PF3D7_0715900 – Cation diffusion facilitator family protein, putative in Plasmodium falciparum [Q8IBU1]

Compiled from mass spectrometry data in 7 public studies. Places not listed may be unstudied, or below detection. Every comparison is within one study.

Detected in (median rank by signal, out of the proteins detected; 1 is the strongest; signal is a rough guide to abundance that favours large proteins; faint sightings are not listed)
cultured cells: rank 1400 of 3800 (2 studies)
asexual blood stage (Plasmodium falciparum with Homo sapiens): rank 1700 of 5900 (1 study)
cultured cells (Plasmodium falciparum with Homo sapiens): rank 1300 of 2500 (1 study)
stage V gametocytes: rank 1300 of 2300 (1 study)
gametocytes: rank 2000 of 4300 (1 study)

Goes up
Plasmodium falciparum gametocytes in cultured human red blood cells; GD1 knockout vs wild type, day 5: 1.8× (n=5)

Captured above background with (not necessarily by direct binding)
streptavidin pull-downs from asynchronous blood-stage Plasmodium falciparum parasites with endogenously tagged AP4 mu subunit and C-terminally fused miniTurbo; rapalog vs no rapalog (C-terminal miniTurbo): 4.4× (n=2)
streptavidin pull-downs from asynchronous blood-stage Plasmodium falciparum parasites with endogenously tagged AP4 mu subunit and N-terminally fused miniTurbo; rapalog vs no rapalog (N-terminal miniTurbo): 6.7× (n=2)
streptavidin pull-downs from schizont-stage Plasmodium falciparum NF54 parasites cultured in human erythrocytes; PfSAMS-GFP-BirA pull-down vs wild-type NF54 control pull-down: 2× (n=3)